Title: Carnitine/acylcarnitine translocase (Os10g0573700), Oryza sativa

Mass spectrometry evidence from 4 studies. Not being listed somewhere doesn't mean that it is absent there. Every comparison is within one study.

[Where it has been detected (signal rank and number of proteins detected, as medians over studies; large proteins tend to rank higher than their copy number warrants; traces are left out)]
seedling | no. 1300 of 4200 (1 study)
leaf | no. 2500 of 7800 (3 studies, 1700 to 6500)
seed | no. 3000 of 6000 (1 study)